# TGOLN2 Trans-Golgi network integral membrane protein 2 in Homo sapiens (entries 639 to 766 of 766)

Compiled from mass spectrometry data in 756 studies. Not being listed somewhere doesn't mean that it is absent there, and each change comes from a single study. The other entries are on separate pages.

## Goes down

- human HFFF-TERT telomerase-immortalised foreskin fibroblasts | MVA infection (18 h) vs mock-infected | 2.3x (n=2); this study has 2 more such comparisons
- human Hs578T breast cancer cells | CD44 siRNA knockdown vs control | 1.5x (n=3)
- human HT-1080 fibrosarcoma cells | miR-940 overexpression vs control pre-miR transfection | 1.9x (n=4)
- human HT-1080 fibrosarcoma cells | elesclomol with CuCl2 vs vehicle (DMSO) | 1.4x (n=3)
- proliferative early-passage human IMR90 lung fibroblasts | serum starvation (0.01% FBS, 1 day) vs complete medium | 1.7x (n=3)
- human iPSC-derived NGN2-induced glial-free excitatory neurons (igNeurons) differentiated from iPSCs | day 40 neurons vs undifferentiated iPSCs | 1.9x (n=3)
- human induced pluripotent stem cells 201B7 vs human dermal fibroblasts HDF1388 in culture | iPSC 201B7 vs parental dermal fibroblasts | 4.1x (n=3)
- human induced pluripotent stem cells differentiated into keratinocytes in culture | passage 0 vs day 17 of differentiation | 3.7x (n=5)
- macrophages differentiated from human induced pluripotent stem cells | IFNγ plus LPS (48 h) vs untreated | 2.6x (n=3)
- macrophages differentiated from human induced pluripotent stem cells | IFNγ plus LPS vs IL-4 (48 h) | 2.1x (n=3)
- human KOLF2.1J iPSCs differentiated into neurons in culture | day 7 of neuronal differentiation vs undifferentiated iPSCs | 3.1x (n=5)
- human KOLF2.1J iPSCs differentiated into neurons in culture | day 21 of neuronal differentiation vs undifferentiated iPSCs | 1.7x (n=5)
- human iPSC-derived (KOLF2.1J) neurons differentiated for 21 days | H1N1 (MOI 5, 48 h) vs mock infection | 1.7x (n=3)
- human K562 leukemia cells | CDS2 knockout vs control sgRNA | 1.5x (n=4)
- immortalized human KM155C25 skeletal muscle satellite cells | differentiation day 1 (24 h) vs proliferating myoblasts (day -1) | 1.6x (n=3)
- immortalized human KM155C25 skeletal muscle satellite cells | differentiation day 2 (48 h) vs proliferating myoblasts (day -1) | 1.6x (n=3)
- immortalized human KM155C25 skeletal muscle satellite cells | differentiation day 3 (72 h) vs proliferating myoblasts (day -1) | 1.7x (n=3)
- immortalized human KM155C25 skeletal muscle satellite cells | differentiation day 4 (96 h) vs proliferating myoblasts (day -1) | 1.8x (n=3)
- human LM3 hepatocellular carcinoma cells | MALAT1 knockdown vs negative control | quantified only in control (n=3)
- human LNCaP prostate cancer cells vs human RWPE-1 benign prostate epithelial cells | LNCaP prostate cancer cells vs benign RWPE-1 cells, both in MEM | 3.6x (n=3)
- membrane proteins from human lung adenocarcinoma cell lines | CL1-5 cell line vs CL1-0 cell line | 1.9x (n=3)
- early-stage non-small cell lung cancer tumours | squamous cell carcinoma vs adenocarcinoma | 1.3x (n=32)
- early-stage non-small cell lung cancer tumours | large cell neuroendocrine carcinoma vs adenocarcinoma | 1.6x (n=10)
- human MCF7 breast cancer cells | long-term estrogen-deprived (LTED) vs parental, both serum-starved and unstimulated | 3.3x (n=3)
- human MCF7 breast cancer cells | tamoxifen-resistant (TAMR) vs parental, both serum-starved and unstimulated | 1.6x (n=3)
- human MCF7 breast cancer cells | long-term estrogen-deprived (LTED) cells in their own estrogen-free medium vs parental cells in normal medium | 2.9x (n=3)
- human MCF7 breast cancer cells | long-term estrogen deprivation vs parental regular medium | 3.1x (n=3)
- human MDA-MB-231 breast cancer cells | CD44 siRNA knockdown vs control | 1.4x (n=3)
- human MDA-MB-435 cells | CPYPP (10 µM, 24 h) vs untreated | 2.6x (n=2)
- human MDA-MB-468 breast cancer cells | CD44 siRNA knockdown vs control | 1.4x (n=3)
- conditioned medium of human MIA PaCa-2 cells | MMP15 siRNA vs control siRNA | 1.5x (n=3)
- human MM.1S multiple myeloma cells | pomalidomide (24 h) vs DMSO | 1.4x (n=2)
- human MM.1S multiple myeloma cells | YKL-06-102 (24 h) vs DMSO | 1.4x (n=2)
- human MM1.S multiple myeloma cells | dexamethasone plus spironolactone 10 µM vs solvent control | 1.8x (n=4)
- in vitro polarized macrophages derived from blood monocytes of healthy donors | M1 polarization (LPS + IFN-gamma) vs M2 polarization (IL-4 + IL-13) | 2x (n=3)
- primary human myotubes differentiated in culture from skeletal muscle myoblasts in serum-free medium | day 10 vs day 1 of differentiation, with IGF1 | 1.6x (n=4)
- human OE33 oesophageal adenocarcinoma cells | radioresistant OE33R vs parental radiosensitive OE33P | 1.7x (n=4)
- formalin-fixed paraffin-embedded pancreas tissue from people | pancreatoblastoma vs normal | 3x (n=9)
- human PC-3 prostate cancer cells | β-boswellic acid (50 µM, 48 h) vs untreated | 1.8x (n=3)
- human ReNcell neural stem cells differentiated into neurons | day 18 vs day 0 of neuronal induction, 2D culture | 1.5x (n=2)
- human ReNcell neural stem cells differentiated into neurons | day 18 vs day 0 of neuronal induction, 3D culture | 1.5x (n=2)
- PMA-differentiated human THP-1 macrophages | MVA infection (4 h) vs mock-infected (4 h) | 1.9x (n=2)
- PMA-differentiated human THP-1 macrophages | MVA infection (12 h) vs mock-infected (12 h) | 2.3x (n=2)
- PMA-differentiated human THP-1 macrophages | MVA infection with cytosine arabinoside (12 h) vs mock-infected (12 h) | 2.2x (n=2)
- human THP-1 macrophages | OPE mixture 1:20,000 vs vehicle | 1.8x (n=3)
- urine of people in living kidney transplantation | recipients 4 weeks after transplantation vs donors before transplantation | 1.6x (n=23)

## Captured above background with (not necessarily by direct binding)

- streptavidin pull-downs of surface proximity-biotinylated proteins from human BLM melanoma cells | anti-PD-L1 proximity biotinylation pull-down vs IgG1 isotype control | 3.5x (n=3)
- neutravidin pull-downs of clicked probe-labeled proteins from human epithelial cancer cells | x-alk-IAA probe with UV vs without UV | 13x (n=4)
- anti-V5 nanobody pull-downs from Toxoplasma gondii ME49-infected human foreskin fibroblasts | V5-MOSPD2 pull-down vs untagged control pull-down | quantified only in V5-MOSPD2 bait (n=2)
- lysosome immunoprecipitates (LysoIP, HA-tagged) from patient-derived glioblastoma stem-like cells vs FLAG-tag control immunoprecipitates from patient-derived glioblastoma stem-like cells | HA lysosome IP vs FLAG control IP, both DMSO-treated | quantified only in HA DMSO (n=4)
- GFP-Trap pull-downs from human HEK293 cells overexpressing EGFP-tagged constructs | EGFP-MAST1 truncation mast27 pull-down vs EGFP alone | 23x (n=3)
- GFP-Trap pull-downs from human HEK293 cells overexpressing EGFP-tagged constructs | EGFP-MAST1 truncation mast116 pull-down vs EGFP alone | 23x (n=3)
- GFP-Trap pull-downs from human HEK293 cells overexpressing EGFP-tagged constructs | EGFP-MAST1 truncation mast168 pull-down vs EGFP alone | 21x (n=3)
- streptavidin pull-downs of APEX2-biotinylated proteins from human HEK293T cells | late endosome/lysosome APEX2 (LAMTOR1) vs cytosolic APEX2 (NES) | 6.7x (n=3)
- streptavidin pull-downs of newly synthesized extracellular matrix proteins from human NCI-H358 lung carcinoma cell tumoroids | Ac4GalNAz-labelled pull-down vs vehicle (DMSO) pull-down | quantified only in tumoroid Ac4GalNAz (n=4)
- APEX2 proximity-labelling streptavidin pull-downs from human U2OS Flp-In T-REx cells expressing mitochondria-anchored FRB-FIS1 | APEX2-ULK1-K46I vs APEX2 alone, both tethered to mitochondria | 3x (n=3)
- streptavidin pull-downs of biotinylated proteins from human umbilical vein endothelial cells (HUVEC) | Rab27a-APEX2 pull-down vs NES-APEX2 pull-down | 11x (n=3)
- streptavidin pull-downs of biotinylated proteins from human umbilical vein endothelial cells (HUVEC) | Rab3b-APEX2 pull-down vs NES-APEX2 pull-down | 12x (n=3)

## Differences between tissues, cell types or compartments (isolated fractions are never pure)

- Homo sapiens A549 cells | late vs early endosomes, infected without amphotericin B | 1.5x higher (n=3)
- Homo sapiens extracellular vesicles | adipocyte-fraction EVs vs stromal vascular fraction EVs | 1.6x higher (n=11)
- Homo sapiens CD4+ T cells | membrane/organelle fraction vs cytosol, resting cells | 7.8x higher (n=3)
- cortical brain tissue of healthy adult humans | isolated cerebral vessels vs bulk cortical tissue | 3x higher (n=4)
- Homo sapiens cerebrospinal fluid | extracellular vesicles vs input CSF | 5.8x lower (n=2, technical repeats)
- Homo sapiens extracellular vesicles | cerebrospinal fluid vs blood plasma, medulloblastoma patients | 80x higher (n=3)
- Homo sapiens | fibroblasts vs iPSCs | 1.7x higher (n=3)
- Homo sapiens | foreskin fibroblasts vs H9 embryonic stem cells | 1.4x higher (n=3)
- Homo sapiens | foreskin fibroblasts vs HS980 embryonic stem cells | 1.6x higher (n=3)
- Homo sapiens foreskin fibroblasts | nuclear vs cytoplasmic fraction, mock-infected | 3.3x lower (n=3)
- Homo sapiens | immortalized HCMEC/D3 cells vs primary HBMVEC | 2x lower (n=3)
- Homo sapiens | HLE cells vs PH5CH hepatocytes | 2.7x lower (n=3)
- Homo sapiens | HT-29 cells vs iPSCs | 3.5x higher (n=3)
- Homo sapiens | hiPS cells vs HEK293 cells, both carrying inducible KRAB-dCas9 | 9.2x higher (n=3)
- Homo sapiens | KURAMOCHI vs OVSAHO cells | 1.7x higher (n=6)
- extracellular vesicles from human MDA-MB-231 breast cancer cells | MoVes vs small EVs | 2.2x higher (n=3)
- serum-free conditioned medium of human MRC5 lung fibroblasts | extracellular vesicle fraction vs soluble factor fraction | 13x higher (n=5)
- Homo sapiens | hSYN1::dTomato+ neurons vs SOX2::EGFP+ progenitors at day 60 | 1.4x higher (n=3)
- Homo sapiens | PC3 vs 22RV1 cells, both vehicle controls in full medium | 3.8x lower (n=2)
- Homo sapiens | RKO cells vs iPSCs | 1.3x higher (n=3)
- Homo sapiens | whole adipose tissue vs stromal vascular fraction | 1.9x higher (n=7)

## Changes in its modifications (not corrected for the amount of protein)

- S154 phosphorylation (O43493): human RPE-1 retinal pigment epithelial cells | DYRK1A(WT)-SFB overexpression vs parental | 1.7x higher (n=4)
- S221 phosphorylation (O43493): human HaCaT cells | 10% serum (10 min) vs untreated | 4.3x lower (n=4)
- S224 phosphorylation (O43493): human 59M ovarian cancer cells | CT45 siRNA vs control siRNA, untreated | 2.2x higher (n=4)
- S224 phosphorylation (O43493): human foreskin fibroblast HFF-1 cells | monkeypox virus infection (24 h) vs mock | 3.7x higher (n=5)
- S224 phosphorylation (O43493): human T24 bladder cancer cells | hypoxia and glucose deprivation vs normoxia and glucose-replete | 4.2x lower (n=3)
- S224 phosphorylation (O43493): human U251 glioblastoma cells | 10 µM L41 (72 h) vs untreated | 6.1x lower (n=4)
- S224 phosphorylation (O43493): human U251 glioblastoma cells | 10 µM ALGERNON (72 h) vs untreated | 2.1x lower (n=4)
- S298 phosphorylation (O43493): human 5637 bladder cancer cells | hypoxia and glucose deprivation vs normoxia and glucose-replete | 2.3x lower (n=3)
- S298 phosphorylation (O43493): human ACHN kidney cancer cells with RICTOR shRNA vs human ACHN kidney cancer cells with scrambled shRNA | RICTOR shRNA vs scrambled shRNA, both not irradiated | 2.2x lower (n=4)
- S298 phosphorylation (O43493): human NCI-H358 lung cancer cells | MRTX1257 (72 h) vs DMSO | 2.4x higher (n=4)
- S298 phosphorylation (O43493): human foreskin fibroblast HFF-1 cells | monkeypox virus infection (24 h) vs mock | 2.8x lower (n=5)
- S298 phosphorylation (O43493): human OVCAR-8 ovarian cancer cells | brigatinib (2.5 µM, 24 h) vs untreated | 1.4x lower (n=3)
- S298 phosphorylation (O43493): human retinal pigment epithelial cells | USP7 inhibitor (4 h) vs untreated | 1.3x lower (n=2)
- S298 phosphorylation (O43493): differentiated human SGBS adipocytes at day 12 | 2 µM rosiglitazone vs solvent control | 2.5x lower (n=4)
- S298 phosphorylation (O43493): differentiated human SGBS adipocytes at day 12 vs human SGBS preadipocytes | differentiated adipocytes (solvent) vs preadipocytes | 2x higher (n=4)
- S298 phosphorylation (O43493): human pluripotent stem cells differentiating into cerebral organoids | 4 days vs 0 min of differentiation | 2x lower (n=4)
- S298 phosphorylation (O43493): human pluripotent stem cells differentiating into cerebral organoids | 8 days vs 0 min of differentiation | 2x lower (n=4)
- S298 phosphorylation (O43493): human U251 glioblastoma cells | 10 µM L41 (72 h) vs untreated | 1.6x lower (n=4)
- S314 phosphorylation (O43493): differentiated human SGBS adipocytes at day 12 | 2 µM rosiglitazone vs solvent control | quantified only in solvent (n=4)
- S314 phosphorylation (O43493): human U251 glioblastoma cells | 10 µM L41 (72 h) vs untreated | 5.6x lower (n=4)
- S314 phosphorylation (O43493): human U251 glioblastoma cells | 10 µM ALGERNON (72 h) vs untreated | 1.9x lower (n=4)
- S351 phosphorylation (O43493): human NCI-H358 lung cancer cells | MRTX1257 (24 h) vs DMSO | 2x lower (n=4)
- S351 phosphorylation (O43493): human MIA PaCa-2 pancreatic cancer cells | MRTX1257 (24 h) vs DMSO | 1.8x lower (n=4)
- S351 phosphorylation (O43493): human OVCAR-8 ovarian cancer cells | brigatinib (2.5 µM, 24 h) vs untreated | 1.7x lower (n=3)
- S351 phosphorylation (O43493): human pancreatic ductal adenocarcinoma cells | copanlisib plus subasumstat (24 h) vs vehicle control (24 h) | 1.6x higher (n=3)
- S351 phosphorylation (O43493): human pluripotent stem cells differentiating into cerebral organoids | 4 days vs 0 min of differentiation | 2.7x lower (n=4)
- S351 phosphorylation (O43493): human pluripotent stem cells differentiating into cerebral organoids | 8 days vs 0 min of differentiation | 3.8x lower (n=4)
- S352 phosphorylation (O43493): human retinal pigment epithelial cells | USP7 inhibitor (4 h) vs untreated | 1.4x lower (n=2)
- S352 phosphorylation (O43493): human retinal pigment epithelial cells | okadaic acid vs untreated | 1.5x lower (n=3)
- S66 phosphorylation (O43493): differentiated human SGBS adipocytes at day 12 | 2 µM rosiglitazone vs solvent control | 2.2x lower (n=4)
- S68 phosphorylation (O43493): differentiated human SGBS adipocytes at day 12 | 2 µM rosiglitazone vs solvent control | 1.7x lower (n=4)
- S70 phosphorylation (O43493): human MIA PaCa-2 pancreatic cancer cells | MRTX1257 (24 h) vs DMSO | 1.5x lower (n=4)
- S70 phosphorylation (O43493): human pancreatic ductal adenocarcinoma cells | copanlisib plus subasumstat (24 h) vs vehicle control (24 h) | 1.8x higher (n=3)
- S70 phosphorylation (O43493): differentiated human SGBS adipocytes at day 12 | 2 µM rosiglitazone vs solvent control | 3.8x lower (n=4)
- S70 phosphorylation (O43493): differentiated human SGBS adipocytes at day 12 vs human SGBS preadipocytes | differentiated adipocytes (solvent) vs preadipocytes | 3.4x higher (n=4)
- S70 phosphorylation (O43493): human pluripotent stem cells differentiating into cerebral organoids | 4 days vs 0 min of differentiation | 3.1x lower (n=4)
- S70 phosphorylation (O43493): human pluripotent stem cells differentiating into cerebral organoids | 8 days vs 0 min of differentiation | 2.8x lower (n=4)
- S70 and/or S71 phosphorylation (O43493): human U251 glioblastoma cells | 10 µM L41 (72 h) vs untreated | 2.4x lower (n=4)
- S71 phosphorylation (O43493): human 5637 bladder cancer cells | hypoxia and glucose deprivation vs normoxia and glucose-replete | 2.5x lower (n=3)
- S71 phosphorylation (O43493): human 59M ovarian cancer cells | CT45 siRNA vs control siRNA, carboplatin | 1.8x higher (n=4)
- S71 phosphorylation (O43493): human OVCAR5 ovarian cancer cells | cisplatin for 24 h vs untreated, V5 control cells | 1.9x higher (n=4)
- S71 phosphorylation (O43493): human OVCAR5 ovarian cancer cells | cisplatin for 24 h vs untreated, V5-CT45 cells | 2.2x higher (n=4)
- S71 phosphorylation (O43493): human pancreatic ductal adenocarcinoma cells | copanlisib plus subasumstat (24 h) vs vehicle control (24 h) | 1.6x higher (n=3)
- S71 phosphorylation (O43493): human retinal pigment epithelial cells | okadaic acid vs untreated | 1.5x lower (n=3)
- S71 phosphorylation (O43493): differentiated human SGBS adipocytes at day 12 | 2 µM rosiglitazone vs solvent control | 1.7x lower (n=4)
- S71 phosphorylation (O43493): human pluripotent stem cells differentiating into cerebral organoids | 4 days vs 0 min of differentiation | 5.1x lower (n=4)
- S71 phosphorylation (O43493): human pluripotent stem cells differentiating into cerebral organoids | 8 days vs 0 min of differentiation | 5x lower (n=4)
- S71 phosphorylation (O43493): human T24 bladder cancer cells | hypoxia and glucose deprivation vs normoxia and glucose-replete | 1.7x lower (n=3)
- T302 phosphorylation (O43493): differentiated human SGBS adipocytes at day 12 | 2 µM rosiglitazone vs solvent control | 3.4x lower (n=4)